**Hacd1 protein tyrosine phosphatase-like (proline instead of catalytic arginine), member a, Rattus norvegicus**

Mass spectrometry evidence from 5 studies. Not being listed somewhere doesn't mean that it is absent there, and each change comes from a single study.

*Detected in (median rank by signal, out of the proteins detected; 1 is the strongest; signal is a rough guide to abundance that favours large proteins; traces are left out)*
left ventricle | #1800 of 5400 (1 study)
heart | #2000 of 5500 (2 studies, 1300 to 2600)
right ventricle | #2300 of 5300 (1 study)
right atrium | #2600 of 5700 (1 study)
left atrium | #2800 of 5600 (1 study)
atrial cardiomyocytes | #2800 of 4400 (1 study)

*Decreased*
Tbx18 transduction vs GFP transduction — neonatal rat ventricular myocytes in culture — 1.4× (n=5)

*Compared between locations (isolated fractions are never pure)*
left atrium vs left ventricle — heart tissue of rats — 3.1× lower (n=3)